## Dmel\CG8778 (SD19268p) in Drosophila melanogaster [A1Z934]

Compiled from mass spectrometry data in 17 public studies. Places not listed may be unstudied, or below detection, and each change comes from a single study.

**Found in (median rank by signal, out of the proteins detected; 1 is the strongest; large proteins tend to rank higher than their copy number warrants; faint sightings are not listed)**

head | #560 of 5300 (3 studies, 480 to 1300)
flight muscle | #430 of 2200 (1 study)
prepupa | #800 of 6900 (1 study)
S2R+ cells | #670 of 4200 (1 study)
larva | #790 of 5100 (2 studies, 720 to 850)
testis | #930 of 5700 (1 study)
embryo | #710 of 1600 (1 study)
S2 cells (Drosophila melanogaster with Cricket paralysis virus) | #830 of 1400 (1 study)
S2 cells | #860 of 1400 (1 study)
male accessory gland | #950 of 1500 (1 study)

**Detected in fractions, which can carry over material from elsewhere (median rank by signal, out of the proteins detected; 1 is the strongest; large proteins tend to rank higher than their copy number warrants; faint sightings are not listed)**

L2-4 cells, soluble nuclear extract | #300 of 3800 (1 study)
L2-4 cells, membranes | #340 of 3900 (1 study)
L2-4 cells, chromatin | #400 of 3400 (1 study)
L2-4 cells, final pellet | #510 of 3300 (1 study)
S2 cells, lipid droplets | #680 of 4100 (1 study)
brain, mitochondria | #600 of 2000 (1 study)
L2-4 cells, cytoplasm | #1000 of 3300 (1 study)

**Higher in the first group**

dissected guts of adult male Drosophila melanogaster | P. entomophila infection (16 h) vs uninfected | 1.7× (n=5)
dissected guts of adult female Drosophila melanogaster | P. entomophila infection (16 h) vs uninfected | 1.9× (n=5)

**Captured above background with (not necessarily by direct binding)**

DNA pull-downs of in vitro assembled chromatin from Drosophila melanogaster embryo extract incubated with adult head nuclear extract | meta-loop anchor L34_A39 DNA vs control DNA pull-down | 2× (n=3)

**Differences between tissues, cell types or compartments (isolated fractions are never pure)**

Drosophila melanogaster | jump muscle vs flight muscle | 5× lower (n=2)